**Caenorhabditis elegans ndx-6 (Putative nudix hydrolase 6) [Q09297]**

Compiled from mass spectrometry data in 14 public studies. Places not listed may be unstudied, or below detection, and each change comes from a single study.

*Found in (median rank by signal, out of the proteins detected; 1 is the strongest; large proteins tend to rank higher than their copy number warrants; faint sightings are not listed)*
  whole organism	rank 2000 of 4100 (4 studies, 1900 to 2400)
  dauer larva	rank 1700 of 3100 (1 study)
  young adult	rank 2600 of 5200 (2 studies, 2500 to 2700)
  larva	rank 2200 of 3300 (1 study)
  L4 larva	rank 3100 of 6000 (1 study)
  whole animal	rank 3000 of 5200 (2 studies, 2900 to 3100)
  whole body	rank 3300 of 5100 (5 studies, 1700 to 3500)

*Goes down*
  day 15 vs day 1 of adulthood, wild type [whole adult C. elegans worms]: 1.6× (n=4)